**Slc25a17 Peroxisomal membrane protein PMP34 in Mus musculus [O70579]**

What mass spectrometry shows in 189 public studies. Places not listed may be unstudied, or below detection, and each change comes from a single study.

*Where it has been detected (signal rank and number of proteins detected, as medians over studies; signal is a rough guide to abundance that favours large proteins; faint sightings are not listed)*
• adipose tissue  rank 230 of 6500 (1 study)
• Neuro-2a cells  rank 1100 of 6900 (3 studies, 900 to 5000)
• KPK cells  rank 970 of 3700 (1 study)
• KP-1 cells  rank 1200 of 3600 (1 study)
• pancreatic cancer cells  rank 2200 of 7100 (1 study)
• lung adenocarcinoma cells  rank 2000 of 5500 (1 study)
• hepatocytes  rank 2300 of 6600 (3 studies, 1100 to 3600)
• AML12 cells  rank 2200 of 5600 (2 studies, 1600 to 2700)
• cancer-associated fibroblasts  rank 2200 of 5500 (1 study)
• kidney  rank 2400 of 5900 (17 studies, middle half 1700 to 3100)
• MII oocytes  rank 2300 of 5200 (2 studies, 1800 to 2700)
• Th2 cells  rank 2700 of 7200 (2 studies, 2600 to 2700)
• lymph node fibroblastic reticular cells  rank 1700 of 2800 (1 study)
• kidney tubules  rank 2500 of 6100 (2 studies, 2400 to 2700)
• C2C12 myotubes  rank 2400 of 5300 (2 studies, 2400 to 2500)
• spinal cord macrophages  rank 3100 of 8400 (1 study)
• brown adipose tissue  rank 2900 of 7000 (2 studies, 2300 to 3500)
• Hepa 1-6 cells  rank 3000 of 7800 (1 study)
• late 2-cell embryo  rank 2500 of 5200 (2 studies, 2100 to 3000)
• liver-recruited macrophages  rank 2400 of 4600 (1 study)
• spinal cord stem cell cultures  rank 3100 of 7700 (1 study)
• IMG microglial cells  rank 3200 of 7700 (2 studies, 2700 to 3700)
• late 1-cell embryo  rank 2700 of 5200 (2 studies, 2000 to 3400)
• NIH-3T3 cells  rank 3100 of 6800 (2 studies, 2600 to 3500)
• liver  rank 2900 of 5900 (34 studies, middle half 2400 to 3400)
• round spermatids  rank 3000 of 6100 (2 studies, 1900 to 4100)
• Th17 cells  rank 2100 of 3100 (1 study)
• neural progenitor cells  rank 3000 of 6300 (1 study)
• podocytes  rank 3300 of 7400 (1 study)
• mixed forebrain culture  rank 2200 of 3300 (1 study)
• CD4+ T cells  rank 3300 of 7200 (4 studies, 2000 to 4800)
• calvarial osteoblasts  rank 2700 of 4800 (1 study)
• embryonic fibroblasts  rank 3200 of 6900 (12 studies, middle half 2800 to 3800)
• gonadal white adipocytes  rank 3500 of 7600 (1 study)
• pancreatic cancer organoids  rank 2900 of 5100 (1 study)
• MH22a cells  rank 3200 of 6300 (1 study)
• testis  rank 3200 of 6200 (4 studies, 2700 to 3600)
• hippocampal neurons  rank 3500 of 7300 (2 studies, 2500 to 4500)
• epididymal white adipose tissue  rank 3400 of 6700 (2 studies, 3000 to 3800)
• embryo head  rank 3600 of 7400 (1 study)
• cortical neurons  rank 3400 of 6500 (2 studies, 3100 to 3700)
• primary neurons  rank 4000 of 9200 (1 study)
• dorsal root ganglion  rank 3800 of 7900 (3 studies, 2500 to 4800)
• MutuDC cells  rank 3400 of 6400 (1 study)
• hematopoietic progenitor cells  rank 3500 of 6600 (1 study)
• CD8+ T cells  rank 3600 of 7100 (8 studies, middle half 3300 to 4100)
• subcutaneous adipose tissue  rank 4000 of 8700 (1 study)
• bone marrow-derived macrophages  rank 3500 of 6300 (4 studies, 2500 to 4400)
• NSC-34 cells  rank 3500 of 6300 (1 study)
• pancreatic islets  rank 4100 of 8500 (2 studies, 2400 to 5900)
• small cell lung cancer cells  rank 3400 of 5700 (1 study)
• pericytes  rank 3200 of 5000 (1 study)
• embryonic stem cells  rank 3800 of 7000 (6 studies, 2800 to 4200)
• gastruloids  rank 3300 of 5000 (1 study)
• colon (Mus musculus with Citrobacter rodentium)  rank 3200 of 4700 (1 study)
• BV-2 cells  rank 3700 of 6200 (3 studies, 3200 to 3900)
• intestinal epithelial cells  rank 4000 of 7300 (1 study)
• cytotoxic T cells  rank 3900 of 6800 (2 studies, 3700 to 4000)
• retina  rank 3600 of 5800 (1 study)
• B cells  rank 4100 of 7500 (1 study)
• fibroblasts  rank 3800 of 6400 (2 studies, 2700 to 4900)
• glomeruli  rank 4800 of 9700 (1 study)
• cortical astrocytes  rank 3900 of 6500 (1 study)
• hippocampus  rank 4100 of 7000 (4 studies, 3700 to 4800)
• cerebral cortex  rank 4100 of 7000 (3 studies, 4000 to 4300)
• microglia  rank 4100 of 7200 (2 studies, 3600 to 4700)
• T cells  rank 4200 of 7400 (1 study)
• visceral adipose tissue  rank 4500 of 8700 (1 study)
• cortex  rank 4000 of 6700 (1 study)
• paw skin  rank 4100 of 6900 (2 studies, 3700 to 4400)
• immortalized macrophages  rank 3400 of 4900 (1 study)
• B16-F10 cells  rank 4300 of 7400 (1 study)
• lung  rank 4700 of 8800 (4 studies, 4600 to 5100)
• subcutaneous white adipose tissue  rank 4200 of 6900 (2 studies, 3100 to 5200)
• cerebellum  rank 4000 of 6000 (1 study)
• cultured microglia  rank 4300 of 7000 (1 study)
• hepatoma cells  rank 4700 of 8600 (1 study)
• activated B cells  rank 4600 of 7800 (2 studies, 3400 to 5700)
• ileum  rank 4000 of 6100 (1 study)
• LM3 cells  rank 3900 of 5800 (1 study)
• proximal colon  rank 4000 of 5900 (1 study)
• muscle stem cells  rank 4400 of 6900 (1 study)
• sciatic nerve  rank 4500 of 7100 (2 studies, 4400 to 4500)
• colon  rank 5000 of 8800 (3 studies, 4300 to 5500)
• anterior presomitic mesoderm  rank 4700 of 7500 (1 study)
• N9 microglia  rank 4300 of 6300 (1 study)
• gonadal adipose tissue  rank 4400 of 6400 (1 study)
• γδT17 cells  rank 4300 of 6100 (1 study)
• small intestine  rank 4600 of 6900 (1 study)
• somites  rank 4800 of 7500 (1 study)
• peritoneal macrophages  rank 4700 of 6800 (1 study)
• spleen  rank 5300 of 8600 (3 studies, 3600 to 5600)
• lymph node T cells  rank 4800 of 7000 (1 study)
• lung fibroblasts  rank 4900 of 7100 (1 study)
• MIN6 cells  rank 5300 of 8300 (1 study)
• posterior presomitic mesoderm  rank 5100 of 7400 (1 study)
• brain  rank 5700 of 9200 (2 studies, 4200 to 7300)

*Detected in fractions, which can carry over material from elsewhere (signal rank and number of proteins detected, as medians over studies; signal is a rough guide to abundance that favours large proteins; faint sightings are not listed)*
• mesothelial cells, membranes  rank 1400 of 6000 (1 study)
• bone marrow, membranes  rank 2200 of 8500 (1 study)

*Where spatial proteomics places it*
• peroxisome  kidney, liver, E14TG2a cells

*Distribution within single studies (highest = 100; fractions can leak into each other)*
• kidney 100, liver 61, brain 14
• BV-2 cells 100, cultured microglia 40, microglia 25
• kidney 100, liver 67, brain 31
• fractions of neural stem cells: nucleus 100, whole 96, cytosol 45
• fractions of 4T1 cells: 2800 g pellet 100, blebbisomes 55, large extracellular vesicles 31, motile vesicles 7, down to small extracellular vesicles 2

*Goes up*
• obese vs lean mice, ultracentrifugation-isolated AdEVs [adipocyte-derived extracellular vesicles from epididymal white adipose tissue of male C57BL/6J mice, isolated by ultracentrifugation]: 1.8x (n=4)
• LPS + IL-4 stimulation vs naive [primary B cells from mouse lymph nodes, activated in culture]: 11x (n=3)
• activated vs naive [primary B cells from mouse lymph nodes]: 6.9x (n=3)
• LPS and IL-4 (24 h) vs naive [CD19+ B cells sorted from lymph nodes of adult C57BL/6 mice]: 3.9x (n=3)
• TLR9 ligand added vs none, in wild-type B cells stimulated with anti-IgM and anti-CD40 [splenic CD23+ B cells from mice, purified and stimulated in vitro]: 1.7x (n=4)
• TLR9 ligand added vs none, in Rock1 knockout B cells stimulated with anti-IgM and anti-CD40 [splenic CD23+ B cells from mice, purified and stimulated in vitro]: 1.6x (n=4)
• anti-CD40 (40 h) vs naive [B cells purified from lymph nodes of adult C57BL/6 mice]: 2.8x (n=3)
• anti-CD40 + IL-4 (40 h) vs naive [B cells purified from lymph nodes of adult C57BL/6 mice]: 4.1x (n=3)
• anti-IgM (40 h) vs naive [B cells purified from lymph nodes of adult C57BL/6 mice]: 5x (n=3)
• anti-IgM + anti-CD40 (40 h) vs naive [B cells purified from lymph nodes of adult C57BL/6 mice]: 5.6x (n=3); this study has 2 more such comparisons
• Mtch2 siRNA knockdown vs control siRNA [mitochondria isolated from immortalized mouse brown adipocytes differentiated in culture]: 1.5x (n=4)
• Emc3 knockout vs floxed control [brown adipose tissue of mice]: 4.5x (n=3)
• CD3/CD28 activation for 24 h vs non-stimulated, empty vector [primary CD4+ T cells from mice transduced with an empty vector]: 1.9x (n=4)
• CD3/CD28 activation for 48 h vs non-stimulated, empty vector [primary CD4+ T cells from mice transduced with an empty vector]: 1.9x (n=4)
• CD3/CD28 stimulation for 48 h vs not stimulated, Foxk1 knockout [CD8+ T cells from wild-type mice]: 2x (n=4)
• wild-type C. rodentium-attached cells (6 dpi) vs uninfected [EpCAM+ colonic epithelial cells sorted from distal colon of C57BL/6 mice]: 1.6x (n=3)
• CRM12 C. rodentium-attached cells (6 dpi) vs uninfected [EpCAM+ colonic epithelial cells sorted from distal colon of C57BL/6 mice]: 1.5x (n=3)
• CYLD-deficient vs wild-type, day 3 of reprogramming [mouse embryonic fibroblasts and early iPSC colonies during reprogramming with Yamanaka factors]: 2.2x (n=3)
• CYLD-deficient vs wild-type, day 4 of reprogramming [mouse embryonic fibroblasts and early iPSC colonies during reprogramming with Yamanaka factors]: 1.8x (n=3)
• Elp3 knockout vs control, both with 50 nM rapamycin [mouse EPP2 pancreatic cancer cells with doxycycline-induced Cas9]: 1.7x (n=5)
• 4 weeks vs 1 week of age [kidney of C57BL/6J mice]: 1.9x (n=10)
• hepatocyte Tsc1 knockout with RagA GTP vs wild type [livers of adult female mice after 24 h fasting]: 1.4x (n=4)
• lanifibranor (30 mg/kg, 21 days) vs vehicle [liver of female Lal-/- (lysosomal acid lipase-deficient) mice]: 3.2x (n=4)
• hepatocyte-specific Atg7 knockout vs control [cytoplasmic fraction of livers from 3-month-old C57BL/6 mice]: 9.9x
• hepatocyte Atg7 knockout with p62 S351A vs control [cytoplasmic fraction of livers from 3-month-old C57BL/6 mice]: 8.3x
• hepatocyte Atg7 knockout with p62 T352A vs control [cytoplasmic fraction of livers from 3-month-old C57BL/6 mice]: 4x
• cerulein-induced acute pancreatitis vs sham [pancreas of mice]: 2x (n=6)
• 24 h 2D culture of primary hepatocytes vs whole liver [primary hepatocytes isolated from liver of adult male C57BL/6NTac mice and 2D-cultured vs liver of adult male C57BL/6NTac mice]: 2.5x (n=8)
• zygotene vs leptotene spermatocytes [sorted male germ cells from mouse testis]: 3.1x (n=3)
• cold (5 °C) vs thermoneutral (30 °C), 3 weeks [subcutaneous white adipose tissue of male C57BL/6J mice]: 1.9x (n=5)

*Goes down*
• 4 weeks vs 1 week of age [brain of C57BL/6J mice]: 3.2x (n=9)
• Usp30 knockout vs wild type, IL-2 maintained [in vitro activated cytotoxic T lymphocytes from mouse, maintained in IL-2]: 4.8x (n=4)
• Usp30 knockout vs wild type, both restimulated with anti-CD3 for 4.5 h [in vitro activated cytotoxic T lymphocytes from mouse, maintained in IL-2]: 3.1x (n=4)
• Usp30 knockout vs wild type, both restimulated with anti-CD3 for 4.5 h plus cycloheximide [in vitro activated cytotoxic T lymphocytes from mouse, maintained in IL-2]: 4.6x (n=4)
• unilateral ureteral obstruction vs sham operation [kidney of adult mice]: 1.9x (n=5)
• Slc33a1 knockout with empty vector vs Slc33a1 cDNA add-back [Slc33a1 knockout KPK mouse lung cancer cells]: 1.3x (n=3)
• p62 T352A knock-in vs p62 wild type, both with hepatocyte Atg7 knockout [cytoplasmic fraction of livers from 3-month-old C57BL/6 mice]: 2.5x
• C26 tumour-bearing cachexia vs PBS control, both vehicle-treated [liver of adult male CD2F1 mice]: 1.8x (n=4)
• 14-week-old vs 4-week-old females [sciatic nerve of C57BL/6J mice]: 2.1x (n=3)

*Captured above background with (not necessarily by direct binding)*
• FLAG-Egr1-uORF pull-down vs NIF control pull-down, with 1 h cLTP [anti-FLAG pull-downs from cultured mouse primary neurons]: 2.6x (n=3)

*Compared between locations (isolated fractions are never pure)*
• MoVes vs large EVs [extracellular vesicles from mouse 4T1 breast cancer cells]: 4.5x lower (n=3)
• kidney vs brain [Mus musculus]: 6.8x higher (n=2)
• kidney vs brain [Mus musculus]: 3.1x higher (n=2)
• kidney vs liver, ZT4 [Mus musculus nuclear extract]: 2x higher (n=3)
• kidney vs liver, ZT10 [Mus musculus nuclear extract]: 4.6x higher (n=3)
• liver vs brain [Mus musculus]: 4.2x higher (n=2)
• liver vs brain [Mus musculus]: 2.1x higher (n=2)
• lung vs liver, ZT7 [Mus musculus nuclear extract]: 2.5x lower (n=3)
• nucleus vs cytosol [mouse neural stem cells]: 2.2x higher (n=4)